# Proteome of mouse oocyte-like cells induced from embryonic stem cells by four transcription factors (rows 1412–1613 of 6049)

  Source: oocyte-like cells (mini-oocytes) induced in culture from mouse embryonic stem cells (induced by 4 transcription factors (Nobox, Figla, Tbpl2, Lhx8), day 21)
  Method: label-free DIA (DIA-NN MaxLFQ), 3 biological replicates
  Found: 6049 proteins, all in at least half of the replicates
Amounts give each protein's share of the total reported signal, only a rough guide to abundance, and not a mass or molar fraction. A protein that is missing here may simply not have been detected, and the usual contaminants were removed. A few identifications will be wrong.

1412. Ezr, Ezrin; 84 ppm
1413. Sacm1l, Phosphatidylinositol-3-phosphatase SAC1; 84 ppm
1414. Padi2, Protein-arginine deiminase type-2; 84 ppm
1415. Polr2h, DNA-directed RNA polymerases I, II, and III subunit RPABC3; 84 ppm
1416. Smarcc1, SWI/SNF complex subunit SMARCC1; 84 ppm
1417. Clptm1, Putative lipid scramblase CLPTM1; 84 ppm
1418. Pdpr, Pyruvate dehydrogenase phosphatase regulatory subunit, mitochondrial; 84 ppm
1419. Atp2c1, Calcium-transporting ATPase type 2C member 1; 84 ppm
1420. Anxa4, Annexin A4; 84 ppm
1421. Lypla2, Acyl-protein thioesterase 2; 84 ppm
1422. Atp6v0a1, V-type proton ATPase 116 kDa subunit a 1; 83 ppm
1423. Trappc9, Trafficking protein particle complex subunit 9; 83 ppm
1424. Rps3, Small ribosomal subunit protein uS3; 83 ppm
1425. Pfkm, ATP-dependent 6-phosphofructokinase, muscle type; 83 ppm
1426. Deptor, DEP domain-containing mTOR-interacting protein; 83 ppm
1427. Vps26c, Vacuolar protein sorting-associated protein 26C; 83 ppm
1428. Nploc4, Nuclear protein localization protein 4 homolog; 83 ppm
1429. Rab3ip, RAB3A interacting protein; 83 ppm
1430. Sqstm1, Sequestosome-1; 83 ppm
1431. Tmed7, Transmembrane emp24 domain-containing protein 7; 83 ppm
1432. Nek9, Serine/threonine-protein kinase Nek9; 83 ppm
1433. Agl, Glycogen debranching enzyme; 83 ppm
1434. Mrps26, Small ribosomal subunit protein mS26; 83 ppm
1435. Farsb, Phenylalanine--tRNA ligase beta subunit; 82 ppm
1436. Hmgcl, Hydroxymethylglutaryl-CoA lyase, mitochondrial; 82 ppm
1437. Fstl4, Follistatin-related protein 4; 82 ppm
1438. Oxr1, Oxidation resistance protein 1; 82 ppm
1439. Inppl1, Phosphatidylinositol 3,4,5-trisphosphate 5-phosphatase 2; 82 ppm
1440. Vti1a, Vesicle transport through interaction with t-SNAREs homolog 1A; 82 ppm
1441. Mreg, Melanoregulin; 82 ppm
1442. Cul4a, Cullin-4A; 82 ppm
1443. Sirt2, NAD-dependent protein deacetylase sirtuin-2; 82 ppm
1444. Tcf3, Transcription factor E2-alpha; 82 ppm
1445. Ccnt2, Cyclin-T2; 82 ppm
1446. Adpgk, ADP-dependent glucokinase; 82 ppm
1447. Rmnd5a, E3 ubiquitin-protein ligase RMND5A; 82 ppm
1448. Trim71, E3 ubiquitin-protein ligase TRIM71; 82 ppm
1449. Hspb1, Heat shock protein beta-1; 82 ppm
1450. Nop56, Nucleolar protein 56; 82 ppm
1451. Fadd, FAS-associated death domain protein; 82 ppm
1452. Scamp5, Secretory carrier-associated membrane protein 5; 82 ppm
1453. Tbce, Tubulin-specific chaperone E; 81 ppm
1454. Ahsa2, Activator of 90 kDa heat shock protein ATPase homolog 2; 81 ppm
1455. Acaa2, 3-ketoacyl-CoA thiolase, mitochondrial; 81 ppm
1456. Dctn1, Dynactin subunit 1; 81 ppm
1457. Hmgcs1, Hydroxymethylglutaryl-CoA synthase, cytoplasmic; 81 ppm
1458. Tcof1, Treacle protein; 81 ppm
1459. Osbpl8, Oxysterol-binding protein-related protein 8; 81 ppm
1460. Fkbp15, FK506-binding protein 15; 81 ppm
1461. Tnpo2, Transportin-2; 81 ppm
1462. Akr7a2, Aflatoxin B1 aldehyde reductase member 2; 81 ppm
1463. Slc30a9, Proton-coupled zinc antiporter SLC30A9, mitochondrial; 81 ppm
1464. Mre11, Double-strand break repair protein MRE11; 81 ppm
1465. Spc24, Kinetochore protein Spc24; 81 ppm
1466. Ptprj, Receptor-type tyrosine-protein phosphatase eta; 81 ppm
1467. Slc25a5, ADP/ATP translocase 2; 80 ppm
1468. Ssr4, Translocon-associated protein subunit delta; 80 ppm
1469. Gga1, ADP-ribosylation factor-binding protein GGA1; 80 ppm
1470. Hdhd2, Haloacid dehalogenase-like hydrolase domain-containing protein 2; 80 ppm
1471. Mtres1, Mitochondrial transcription rescue factor 1; 80 ppm
1472. Ndufa12, NADH dehydrogenase [ubiquinone] 1 alpha subcomplex subunit 12; 80 ppm
1473. Gpx3, Glutathione peroxidase 3; 80 ppm
1474. Polr2b, DNA-directed RNA polymerase II subunit RPB2; 80 ppm
1475. Akr1b1, Aldo-keto reductase family 1 member B1; 80 ppm
1476. Vps45, Vacuolar protein sorting-associated protein 45; 80 ppm
1477. Crebbp, Histone lysine acetyltransferase CREBBP; 80 ppm
1478. Mat1a, S-adenosylmethionine synthase isoform type-1; 79 ppm
1479. Cat, Catalase; 79 ppm
1480. Vps18, Vacuolar protein sorting-associated protein 18 homolog; 79 ppm
1481. Cert1, Ceramide transfer protein; 79 ppm
1482. Hmgb3, High mobility group protein B3; 79 ppm
1483. Dhx36, ATP-dependent DNA/RNA helicase DHX36; 79 ppm
1484. Nobox, Homeobox protein NOBOX; 79 ppm
1485. Slc12a2, Solute carrier family 12 member 2; 79 ppm
1486. Ppp6c, Serine/threonine-protein phosphatase 6 catalytic subunit; 79 ppm
1487. Nek1, Serine/threonine-protein kinase Nek1; 79 ppm
1488. Rnaset2a/Rnaset2b, Ribonuclease T2-A; 79 ppm
1489. Ttc38, Tetratricopeptide repeat protein 38; 79 ppm
1490. Glb1, Beta-galactosidase; 79 ppm
1491. Ercc6l, DNA excision repair protein ERCC-6-like; 79 ppm
1492. Ccdc43, Coiled-coil domain-containing protein 43; 79 ppm
1493. Thg1l, Probable tRNA(His) guanylyltransferase; 79 ppm
1494. Calm1/Calm2/Calm3, Calmodulin-1; 79 ppm, found in 2 of 3
1495. Map2k2, Dual specificity mitogen-activated protein kinase kinase 2; 78 ppm
1496. Strn3, Striatin-3; 78 ppm
1497. Cc2d1b, Coiled-coil and C2 domain-containing protein 1B; 78 ppm
1498. Arg2, Arginase-2, mitochondrial; 78 ppm
1499. Ccdc22, Coiled-coil domain-containing protein 22; 78 ppm
1500. Mycbp2, E3 ubiquitin-protein ligase MYCBP2; 78 ppm
1501. Ndrg4, Protein NDRG4; 78 ppm
1502. Gfpt1, Glutamine--fructose-6-phosphate aminotransferase [isomerizing] 1; 78 ppm
1503. Krt18, Keratin, type I cytoskeletal 18; 78 ppm
1504. Pdpk1, 3-phosphoinositide-dependent protein kinase 1; 77 ppm
1505. Dhx16, Pre-mRNA-splicing factor ATP-dependent RNA helicase DHX16; 77 ppm
1506. Bckdhb, 2-oxoisovalerate dehydrogenase subunit beta, mitochondrial; 77 ppm
1507. Pank2, Pantothenate kinase 2, mitochondrial; 77 ppm
1508. Fbxw28, F-box and WD-40 domain protein 28; 77 ppm
1509. Faf1, FAS-associated factor 1; 76 ppm
1510. Tnpo1, Transportin-1; 76 ppm
1511. Myh11, Myosin-11; 76 ppm
1512. Ppp1r21, Protein phosphatase 1 regulatory subunit 21; 76 ppm
1513. Armh3, Armadillo-like helical domain-containing protein 3; 76 ppm
1514. Mrpl39, Large ribosomal subunit protein mL39; 76 ppm
1515. Hm13, Signal peptide peptidase; 76 ppm
1516. Fbxw9, F-box/WD repeat-containing protein 9; 76 ppm
1517. Stxbp2, Syntaxin-binding protein 2; 76 ppm
1518. Tdrd5, Tudor domain-containing protein 5; 76 ppm
1519. Smim20, Small integral membrane protein 20; 76 ppm
1520. Cpsf2, Cleavage and polyadenylation specificity factor subunit 2; 76 ppm
1521. Dmxl2, Dmx-like 2; 76 ppm
1522. Msh2, DNA mismatch repair protein Msh2; 76 ppm
1523. Rwdd1, RWD domain-containing protein 1; 76 ppm
1524. Tbc1d15, TBC1 domain family member 15; 76 ppm
1525. Ahdc1, Transcription factor Gibbin; 76 ppm
1526. Cnot10, CCR4-NOT transcription complex subunit 10; 75 ppm
1527. Eml4, Echinoderm microtubule-associated protein-like 4; 75 ppm
1528. Gart, Trifunctional purine biosynthetic protein adenosine-3; 75 ppm
1529. Nelfa, Negative elongation factor A; 75 ppm
1530. Atp6v0a2, V-type proton ATPase 116 kDa subunit a 2; 75 ppm
1531. Tep1, Telomerase protein component 1; 75 ppm
1532. Pcyt1a, Choline-phosphate cytidylyltransferase A; 75 ppm
1533. Macf1, Actin cross-linking family 7; 75 ppm
1534. Serpini1, Neuroserpin; 75 ppm
1535. Npepl1, Probable aminopeptidase NPEPL1; 75 ppm
1536. Prkar2b, cAMP-dependent protein kinase type II-beta regulatory subunit; 75 ppm
1537. Slk, STE20-like serine/threonine-protein kinase; 75 ppm
1538. Pip4p1, Type 1 phosphatidylinositol 4,5-bisphosphate 4-phosphatase; 75 ppm
1539. Dnajc9, DnaJ homolog subfamily C member 9; 75 ppm
1540. Ppp4r3a, Serine/threonine-protein phosphatase 4 regulatory subunit 3A; 75 ppm
1541. Rab1a, small monomeric GTPase; 74 ppm
1542. Got1, Aspartate aminotransferase, cytoplasmic; 74 ppm
1543. Adh5, Alcohol dehydrogenase class-3; 74 ppm
1544. Nono, Non-POU domain-containing octamer-binding protein; 74 ppm
1545. Txlna, Alpha-taxilin; 74 ppm
1546. Aldh4a1, Delta-1-pyrroline-5-carboxylate dehydrogenase, mitochondrial; 74 ppm
1547. Pld3, 5'-3' exonuclease PLD3; 74 ppm
1548. Vma22, Vacuolar ATPase assembly protein VMA22; 74 ppm
1549. Carm1, Histone-arginine methyltransferase CARM1; 74 ppm
1550. Ndufv1, NADH dehydrogenase [ubiquinone] flavoprotein 1, mitochondrial; 74 ppm
1551. Focad, Focadhesin; 74 ppm
1552. Exoc1, Exocyst complex component 1; 74 ppm
1553. Rpl17, Large ribosomal subunit protein uL22; 74 ppm
1554. Ero1a, ERO1-like protein alpha; 74 ppm
1555. Cul5, Cullin-5; 74 ppm
1556. Use1, Vesicle transport protein USE1; 73 ppm
1557. Sfn, 14-3-3 protein sigma; 73 ppm
1558. Cxadr, Coxsackievirus and adenovirus receptor homolog; 73 ppm
1559. Pdlim5, PDZ and LIM domain protein 5; 73 ppm
1560. Ppfibp2, Liprin-beta-2; 73 ppm
1561. Eif3k, Eukaryotic translation initiation factor 3 subunit K; 73 ppm
1562. Tgoln1, Trans-Golgi network integral membrane protein 1; 73 ppm
1563. Trappc8, Trafficking protein particle complex 8; 73 ppm
1564. Mta3, Metastasis-associated protein MTA3; 73 ppm
1565. Gba1, Lysosomal acid glucosylceramidase; 72 ppm
1566. Rufy2, RUN and FYVE domain-containing protein 2; 72 ppm
1567. Gak, Cyclin-G-associated kinase; 72 ppm
1568. Snx18, Sorting nexin; 72 ppm
1569. Gspt1, Eukaryotic peptide chain release factor GTP-binding subunit ERF3A; 72 ppm
1570. Ndufa6, NADH dehydrogenase [ubiquinone] 1 alpha subcomplex subunit 6; 72 ppm
1571. Lypla1, Acyl-protein thioesterase 1; 72 ppm
1572. Mtnd4, NADH-ubiquinone oxidoreductase chain 4; 72 ppm
1573. Clta, Clathrin light chain A; 72 ppm
1574. Pkp4, Plakophilin-4; 72 ppm
1575. Uchl1, Ubiquitin carboxyl-terminal hydrolase isozyme L1; 72 ppm
1576. Mapk1, Mitogen-activated protein kinase 1; 72 ppm
1577. Pter, N-acetyltaurine hydrolase; 72 ppm
1578. Ddrgk1, DDRGK domain-containing protein 1; 72 ppm
1579. Dync1i2, Cytoplasmic dynein 1 intermediate chain 2; 72 ppm
1580. Sbno1, Protein strawberry notch homolog 1; 71 ppm
1581. Msto1, Protein misato homolog 1; 71 ppm
1582. Pak2, Serine/threonine-protein kinase PAK 2; 71 ppm
1583. Tbc1d23, TBC1 domain family member 23; 71 ppm
1584. Mccc2, Methylcrotonoyl-CoA carboxylase beta chain, mitochondrial; 71 ppm
1585. Eif2b1, Translation initiation factor eIF2B subunit alpha; 71 ppm
1586. Usp19, Ubiquitin carboxyl-terminal hydrolase 19; 71 ppm
1587. Plk1, Serine/threonine-protein kinase PLK1; 71 ppm
1588. Palm3, Paralemmin-3; 71 ppm
1589. Flot1, Flotillin-1; 71 ppm
1590. Mogs, Mannosyl-oligosaccharide glucosidase; 71 ppm
1591. Rpl35a, Large ribosomal subunit protein eL33; 70 ppm
1592. Dock6, Dedicator of cytokinesis protein 6; 70 ppm
1593. Psme2, Proteasome activator complex subunit 2; 70 ppm
1594. Ppp1r2, Protein phosphatase inhibitor 2; 70 ppm
1595. Astl, Astacin-like metalloendopeptidase; 70 ppm
1596. Rnf14, E3 ubiquitin-protein ligase RNF14; 70 ppm
1597. Fam107b, Family with sequence similarity 107, member B; 70 ppm
1598. Rock1, Rho-associated protein kinase 1; 70 ppm
1599. Riox2, Bifunctional lysine-specific demethylase and histidyl-hydroxylase; 70 ppm
1600. Unc45a, Protein unc-45 homolog A; 70 ppm
1601. Cnot2, CCR4-NOT transcription complex subunit 2; 70 ppm
1602. Hmgb2, High mobility group protein B2; 69 ppm
1603. Nup214, Nuclear pore complex protein Nup214; 69 ppm
1604. Nudt16l1, Tudor-interacting repair regulator protein; 69 ppm
1605. Mapda, N6-Methyl-AMP deaminase; 69 ppm
1606. Ctnna1, Catenin alpha-1; 69 ppm
1607. Mcts1, Malignant T-cell-amplified sequence 1; 69 ppm
1608. Fbxw21, F-box and WD-40 domain protein 21; 69 ppm
1609. Lin7b, Protein lin-7 homolog B; 69 ppm
1610. Eps15l1, Epidermal growth factor receptor substrate 15-like 1; 69 ppm
1611. Slc3a2, Amino acid transporter heavy chain SLC3A2; 69 ppm
1612. Abhd11, sn-1-specific diacylglycerol lipase ABHD11; 69 ppm
1613. Nnt, NAD(P) transhydrogenase, mitochondrial; 69 ppm